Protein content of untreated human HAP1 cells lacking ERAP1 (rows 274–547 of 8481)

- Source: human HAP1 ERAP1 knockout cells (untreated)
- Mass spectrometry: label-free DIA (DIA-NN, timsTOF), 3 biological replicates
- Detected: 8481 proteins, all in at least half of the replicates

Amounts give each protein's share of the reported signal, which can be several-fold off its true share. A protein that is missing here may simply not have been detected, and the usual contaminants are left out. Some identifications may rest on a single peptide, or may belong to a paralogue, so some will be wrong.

gene_name	description	abundance (%)
PRDX6	Peroxiredoxin-6	0.057
GNAI2	Guanine nucleotide-binding protein G(i) subunit alpha-2	0.057
ACLY	ATP-citrate synthase	0.056
RPL11	Large ribosomal subunit protein uL5	0.056
PARK7	Parkinson disease protein 7	0.056
P4HB	Protein disulfide-isomerase	0.056
PPP2R1A	Serine/threonine-protein phosphatase 2A 65 kDa regulatory subunit A alpha isoform	0.056
GANAB	Neutral alpha-glucosidase AB	0.056
ATIC	Bifunctional purine biosynthesis protein ATIC	0.056
H2AC4/H2AC25/H2AC6	Histone H2A type 1-B/E	0.056
AHNAK	Neuroblast differentiation-associated protein AHNAK	0.056
HNRNPAB	Heterogeneous nuclear ribonucleoprotein A/B	0.056
SSBP1	Single-stranded DNA-binding protein, mitochondrial	0.055
NARS1	Asparagine--tRNA ligase, cytoplasmic	0.055
CAPZA1	F-actin-capping protein subunit alpha-1	0.055
PSMB6	Proteasome subunit beta type-6	0.055
PA2G4	Proliferation-associated protein 2G4	0.055
FARSB	Phenylalanine--tRNA ligase beta subunit	0.055
NAP1L1	Nucleosome assembly protein 1-like 1	0.055
ANP32B	Acidic leucine-rich nuclear phosphoprotein 32 family member B	0.055
UBE2D3	Ubiquitin-conjugating enzyme E2 D3	0.054
SRM	Spermidine synthase	0.054
CAD	Multifunctional protein CAD	0.054
RAB15	Ras-related protein Rab-15	0.054
MCM7	DNA replication licensing factor MCM7	0.054
OLA1	Obg-like ATPase 1	0.054
CS	Citrate synthase, mitochondrial	0.054
MYL12B/MYL12A	Myosin regulatory light chain 12B	0.053
H1-2	Histone H1.2	0.053
PSMA7	Proteasome subunit alpha type-7	0.053
TXNDC5	Thioredoxin domain-containing protein 5	0.053
SMARCA5	SWI/SNF-related matrix-associated actin-dependent regulator of chromatin subfamily A member 5	0.053
UBE2N	Ubiquitin-conjugating enzyme E2 N	0.053
RPL13A	Large ribosomal subunit protein uL13	0.053
G3BP1	Ras GTPase-activating protein-binding protein 1	0.053
GLO1	Lactoylglutathione lyase	0.053
EIF3A	Eukaryotic translation initiation factor 3 subunit A	0.053
PPIF	Peptidyl-prolyl cis-trans isomerase F, mitochondrial	0.053
ANP32A	Acidic leucine-rich nuclear phosphoprotein 32 family member A	0.053
RBM3	RNA-binding protein 3	0.052
HNRNPR	Heterogeneous nuclear ribonucleoprotein R	0.052
FSCN1	Fascin	0.052
PTBP2	Polypyrimidine tract-binding protein 2	0.052
IPO7	Importin-7	0.052
KPNB1	Importin subunit beta-1	0.052
U2AF1	Splicing factor U2AF 35 kDa subunit	0.052
DDX3X	ATP-dependent RNA helicase DDX3X	0.052
UBE2V2	Ubiquitin-conjugating enzyme E2 variant 2	0.052
PSMA6	Proteasome subunit alpha type-6	0.052
RBM39	RNA-binding protein 39	0.052
RPL31	Large ribosomal subunit protein eL31	0.052
ANXA6	Annexin A6	0.051
SND1	Staphylococcal nuclease domain-containing protein 1	0.051
PPA2	Inorganic pyrophosphatase 2, mitochondrial	0.051
SNRPD3	Small nuclear ribonucleoprotein Sm D3	0.051
RHOA	Transforming protein RhoA	0.051
FUBP1	Far upstream element-binding protein 1	0.051
PSMA1	Proteasome subunit alpha type-1	0.051
MARS1	Methionine--tRNA ligase, cytoplasmic	0.051
PHB1	Prohibitin 1	0.051
MDH1	Malate dehydrogenase, cytoplasmic	0.051
SRSF6	Serine/arginine-rich splicing factor 6	0.051
RAB5C	Ras-related protein Rab-5C	0.05
C1QBP	Complement component 1 Q subcomponent-binding protein, mitochondrial	0.05
PGD	6-phosphogluconate dehydrogenase, decarboxylating	0.05
SARS1	Serine--tRNA ligase, cytoplasmic	0.05
SHMT2	Serine hydroxymethyltransferase, mitochondrial	0.05
THRAP3	Thyroid hormone receptor-associated protein 3	0.05
HMGCS1	Hydroxymethylglutaryl-CoA synthase, cytoplasmic	0.05
FH	Fumarate hydratase, mitochondrial	0.05
RCC1	Regulator of chromosome condensation	0.05
BTF3	Transcription factor BTF3	0.049
SDHB	Succinate dehydrogenase [ubiquinone] iron-sulfur subunit, mitochondrial	0.049
RPS17	Small ribosomal subunit protein eS17	0.049
PYGL	Glycogen phosphorylase, liver form	0.049
SF3B2	Splicing factor 3B subunit 2	0.049
ACP1	Low molecular weight phosphotyrosine protein phosphatase	0.048
CMPK1	UMP-CMP kinase	0.048
SDHA	Succinate dehydrogenase [ubiquinone] flavoprotein subunit, mitochondrial	0.048
SLC1A5	Neutral amino acid transporter B(0)	0.048
KPNA3	Importin subunit alpha-4	0.048
RAC1	Ras-related C3 botulinum toxin substrate 1	0.048
AK2	Adenylate kinase 2, mitochondrial	0.048
ATP2A2	Sarcoplasmic/endoplasmic reticulum calcium ATPase 2	0.047
PDHA1	Pyruvate dehydrogenase E1 component subunit alpha, somatic form, mitochondrial	0.047
ETFA	Electron transfer flavoprotein subunit alpha, mitochondrial	0.047
SF1	Splicing factor 1	0.047
HDLBP	Vigilin	0.047
SERBP1	SERPINE1 mRNA-binding protein 1	0.047
MSI2	RNA-binding protein Musashi homolog 2	0.047
TMX1	Thioredoxin-related transmembrane protein 1	0.047
RPL22	Large ribosomal subunit protein eL22	0.047
POLD1	DNA polymerase delta catalytic subunit	0.046
MCM5	DNA replication licensing factor MCM5	0.046
DEK	Protein DEK	0.046
CNN3	Calponin-3	0.046
DDX6	Probable ATP-dependent RNA helicase DDX6	0.046
LMNA	Prelamin-A/C	0.046
CDC37	Hsp90 co-chaperone Cdc37	0.046
RBM14	RNA-binding protein 14	0.046
SRRM2	Serine/arginine repetitive matrix protein 2	0.046
MAT2A	S-adenosylmethionine synthase isoform type-2	0.046
TYMS	Thymidylate synthase	0.046
IDH3A	Isocitrate dehydrogenase [NAD] subunit alpha, mitochondrial	0.045
PRKCSH	Glucosidase 2 subunit beta	0.045
CAPZB	F-actin-capping protein subunit beta	0.045
USP5	Ubiquitin carboxyl-terminal hydrolase 5	0.045
EIF3B	Eukaryotic translation initiation factor 3 subunit B	0.045
NSUN2	RNA cytosine C(5)-methyltransferase NSUN2	0.045
RPL9	Large ribosomal subunit protein uL6	0.045
SRSF7	Serine/arginine-rich splicing factor 7	0.045
PSMA5	Proteasome subunit alpha type-5	0.045
TMPO	Lamina-associated polypeptide 2, isoform alpha	0.044
MTDH	Protein LYRIC	0.044
QARS1	Glutamine--tRNA ligase	0.044
PSMC5	26S proteasome regulatory subunit 8	0.044
XPO1	Exportin-1	0.044
HMGB2	High mobility group protein B2	0.044
RAB11B	Ras-related protein Rab-11B	0.044
EIF3I	Eukaryotic translation initiation factor 3 subunit I	0.044
STRAP	Serine-threonine kinase receptor-associated protein	0.044
DDX1	ATP-dependent RNA helicase DDX1	0.044
DAZAP1	DAZ-associated protein 1	0.044
VPS4B	Vacuolar protein sorting-associated protein 4B	0.044
HPRT1	Hypoxanthine-guanine phosphoribosyltransferase	0.043
TRMT112	Multifunctional methyltransferase subunit TRM112-like protein	0.043
BANF1	Barrier-to-autointegration factor	0.043
BUB3	Mitotic checkpoint protein BUB3	0.043
PSMC3	26S proteasome regulatory subunit 6A	0.043
EIF3E	Eukaryotic translation initiation factor 3 subunit E	0.043
HSPA4	Heat shock 70 kDa protein 4	0.043
PFDN2	Prefoldin subunit 2	0.043
PRMT5	Protein arginine N-methyltransferase 5	0.043
ACTN4	Alpha-actinin-4	0.043
MARCKS	Myristoylated alanine-rich C-kinase substrate	0.043
ALDH18A1	Delta-1-pyrroline-5-carboxylate synthase	0.043
UBE2L3	Ubiquitin-conjugating enzyme E2 L3	0.043
SNRPD1	Small nuclear ribonucleoprotein Sm D1	0.043
DDX17	Probable ATP-dependent RNA helicase DDX17	0.043
XRN2	5'-3' exoribonuclease 2	0.043
DPYSL2	Dihydropyrimidinase-related protein 2	0.043
PSMD1	26S proteasome non-ATPase regulatory subunit 1	0.043
CKAP4	Cytoskeleton-associated protein 4	0.043
STOML2	Stomatin-like protein 2, mitochondrial	0.043
YWHAG	14-3-3 protein gamma	0.043
VDAC3	Non-selective voltage-gated ion channel VDAC3	0.042
GTF2I	General transcription factor II-I	0.042
ARCN1	Coatomer subunit delta	0.042
RUVBL2	RuvB-like 2	0.042
MCM6	DNA replication licensing factor MCM6	0.042
ETF1	Eukaryotic peptide chain release factor subunit 1	0.042
KHDRBS1	KH domain-containing, RNA-binding, signal transduction-associated protein 1	0.042
SUMO2	Small ubiquitin-related modifier 2	0.042
TIAL1	Nucleolysin TIAR	0.042
PRPF8	Pre-mRNA-processing-splicing factor 8	0.041
YWHAB	14-3-3 protein beta/alpha	0.041
SLC3A2	Amino acid transporter heavy chain SLC3A2	0.041
PSAT1	Phosphoserine aminotransferase	0.041
CLTA	Clathrin light chain A	0.041
ADRM1	Proteasomal ubiquitin receptor ADRM1	0.041
YARS1	Tyrosine--tRNA ligase, cytoplasmic	0.041
FAU	Ubiquitin-like FUBI-ribosomal protein eS30 fusion protein	0.041
LBR	Delta(14)-sterol reductase LBR	0.041
ZNF324	Zinc finger protein 324A	0.041
TMEM33	Transmembrane protein 33	0.041
DYNC1H1	Cytoplasmic dynein 1 heavy chain 1	0.041
IARS1	Isoleucine--tRNA ligase, cytoplasmic	0.041
EIF3D	Eukaryotic translation initiation factor 3 subunit D	0.041
MAP4	Microtubule-associated protein 4	0.04
RPL38	Large ribosomal subunit protein eL38	0.04
RTCB	RNA-splicing ligase RtcB homolog	0.04
LSM3	U6 snRNA-associated Sm-like protein LSm3	0.04
IDH1	Isocitrate dehydrogenase [NADP] cytoplasmic	0.04
EWSR1	RNA-binding protein EWS	0.04
ACIN1	Apoptotic chromatin condensation inducer in the nucleus	0.04
EIF2S2	Eukaryotic translation initiation factor 2 subunit 2	0.04
FABP5	Fatty acid-binding protein 5	0.04
MTA2	Metastasis-associated protein MTA2	0.04
NTMT1	N-terminal Xaa-Pro-Lys N-methyltransferase 1	0.04
PSMD2	26S proteasome non-ATPase regulatory subunit 2	0.04
GART	Trifunctional purine biosynthetic protein adenosine-3	0.04
LYPLA1	Acyl-protein thioesterase 1	0.04
TALDO1	Transaldolase	0.04
TXNDC17	Thioredoxin domain-containing protein 17	0.04
MYBBP1A	Myb-binding protein 1A	0.039
SNRNP200	U5 small nuclear ribonucleoprotein 200 kDa helicase	0.039
SNRPF	Small nuclear ribonucleoprotein F	0.039
FKBP3	Peptidyl-prolyl cis-trans isomerase FKBP3	0.039
DDB1	DNA damage-binding protein 1	0.039
TOMM40	Mitochondrial import receptor subunit TOM40 homolog	0.039
RPS15	Small ribosomal subunit protein uS19	0.039
MCM4	DNA replication licensing factor MCM4	0.039
FDPS	Farnesyl pyrophosphate synthase	0.039
SRSF11	Serine/arginine-rich splicing factor 11	0.039
ELAVL1	ELAV-like protein 1	0.039
RPL21	Large ribosomal subunit protein eL21	0.039
AHSA1	Activator of 90 kDa heat shock protein ATPase homolog 1	0.039
TNPO1	Transportin-1	0.039
NDUFAB1	Acyl carrier protein, mitochondrial	0.039
TARS1	Threonine--tRNA ligase 1, cytoplasmic	0.038
BASP1	Brain acid soluble protein 1	0.038
EFTUD2	116 kDa U5 small nuclear ribonucleoprotein component	0.038
TOP1	DNA topoisomerase 1	0.038
EPRS1	Bifunctional glutamate/proline--tRNA ligase	0.038
SRSF9	Serine/arginine-rich splicing factor 9	0.038
LAP3	Cytosol aminopeptidase	0.038
RPL23	Large ribosomal subunit protein uL14	0.038
PUF60	Poly(U)-binding-splicing factor PUF60	0.038
U2AF2	Splicing factor U2AF 65 kDa subunit	0.038
HNRNPUL2	Heterogeneous nuclear ribonucleoprotein U-like protein 2	0.038
LSM8	U6 snRNA-associated Sm-like protein LSm8	0.038
GMPS	GMP synthase [glutamine-hydrolyzing]	0.038
RPL39/RPL39P5	Large ribosomal subunit protein eL39	0.038
ATP5F1C	ATP synthase F(1) complex subunit gamma, mitochondrial	0.038
MAP1B	Microtubule-associated protein 1B	0.038
SNRPA1	U2 small nuclear ribonucleoprotein A'	0.038
U2SURP	U2 snRNP-associated SURP motif-containing protein	0.038
EEF1B2	Elongation factor 1-beta	0.038
ROCK2	Rho-associated protein kinase 2	0.038
CACYBP	Calcyclin-binding protein	0.038
EIF4E	Eukaryotic translation initiation factor 4E	0.038
EMD	Emerin	0.037
LARS1	Leucine--tRNA ligase, cytoplasmic	0.037
PSMA2	Proteasome subunit alpha type-2	0.037
ATP5F1D	ATP synthase F(1) complex subunit delta, mitochondrial	0.037
PSMC1	26S proteasome regulatory subunit 4	0.037
JPT1	Jupiter microtubule associated homolog 1	0.037
SKP1	S-phase kinase-associated protein 1	0.037
DLD	Dihydrolipoyl dehydrogenase, mitochondrial	0.037
TXNDC12	Thioredoxin domain-containing protein 12	0.037
RPL32	Large ribosomal subunit protein eL32	0.037
SLC25A5	ADP/ATP translocase 2	0.037
EIF4H	Eukaryotic translation initiation factor 4H	0.037
MTHFD2	Bifunctional methylenetetrahydrofolate dehydrogenase/cyclohydrolase, mitochondrial	0.037
PPP2CA	Serine/threonine-protein phosphatase 2A catalytic subunit alpha isoform	0.037
EIF1AX	Eukaryotic translation initiation factor 1A, X-chromosomal	0.036
EIF3F	Eukaryotic translation initiation factor 3 subunit F	0.036
NAT10	RNA cytidine acetyltransferase	0.036
ST13	Hsc70-interacting protein	0.036
ATP5MF	ATP synthase F(0) complex subunit f, mitochondrial	0.036
LAMP2	Lysosome-associated membrane glycoprotein 2	0.036
ATAD3B	ATPase family AAA domain-containing protein 3B	0.036
MARCKSL1	MARCKS-related protein	0.036
EIF3G	Eukaryotic translation initiation factor 3 subunit G	0.036
LSM4	U6 snRNA-associated Sm-like protein LSm4	0.036
PSMB1	Proteasome subunit beta type-1	0.036
HDAC2	Histone deacetylase 2	0.036
LRRC59	Leucine-rich repeat-containing protein 59	0.036
RPS23	Small ribosomal subunit protein uS12	0.036
SF3B3	Splicing factor 3B subunit 3	0.035
SLC25A13	Electrogenic aspartate/glutamate antiporter SLC25A13, mitochondrial	0.035
RPL37A	Large ribosomal subunit protein eL43	0.035
LMAN1	Protein ERGIC-53	0.035
ATXN10	Ataxin-10	0.035
PRPS1	Ribose-phosphate pyrophosphokinase 1	0.035
HADHB	Trifunctional enzyme subunit beta, mitochondrial	0.035
ACAT1	Acetyl-CoA acetyltransferase, mitochondrial	0.035
ATP1A1	Sodium/potassium-transporting ATPase subunit alpha-1	0.035
EIF4A3	Eukaryotic initiation factor 4A-III	0.035
TPT1	Translationally-controlled tumor protein	0.035
PRPF6	Pre-mRNA-processing factor 6	0.035
EIF5B	Eukaryotic translation initiation factor 5B	0.035
NDUFV2	NADH dehydrogenase [ubiquinone] flavoprotein 2, mitochondrial	0.035
DKC1	H/ACA ribonucleoprotein complex subunit DKC1	0.035
FBL	rRNA 2'-O-methyltransferase fibrillarin	0.035
SEC11A	Signal peptidase complex catalytic subunit SEC11A	0.034
ACO2	Aconitate hydratase, mitochondrial	0.034
VAPA	Vesicle-associated membrane protein-associated protein A	0.034
BOLA2	BolA-like protein 2	0.034
ERH	Enhancer of rudimentary homolog	0.034
PPIH	Peptidyl-prolyl cis-trans isomerase H	0.034
NSDHL	Sterol-4-alpha-carboxylate 3-dehydrogenase, decarboxylating	0.034
LMNB2	Lamin-B2	0.034
GFM1	Elongation factor G, mitochondrial	0.034